**Gallus gallus SMAP1, Arf-GAP domain-containing protein [E1BX68]**

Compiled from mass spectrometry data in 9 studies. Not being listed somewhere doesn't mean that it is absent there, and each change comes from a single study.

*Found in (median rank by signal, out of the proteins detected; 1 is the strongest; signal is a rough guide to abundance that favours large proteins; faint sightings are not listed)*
- brain | rank 1400 of 6300 (1 study)
- chondrogenic micromass culture | rank 1700 of 5900 (1 study)
- bursa of Fabricius (Gallus gallus with Reticuloendotheliosis virus) | rank 1900 of 5600 (1 study)
- embryonic fibroblasts | rank 1300 of 2300 (1 study)
- liver | rank 2600 of 5300 (1 study)
- midbrain | rank 2800 of 5800 (1 study)
- DT40 cells | rank 3100 of 5100 (2 studies, 2400 to 3900)

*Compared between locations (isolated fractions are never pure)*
- migrasomes (collagen) vs cell body — Gallus gallus embryo cells — 1.5x lower (n=3)
- migrasomes (trypsin) vs cell body — Gallus gallus embryo cells — 1.7x lower (n=2)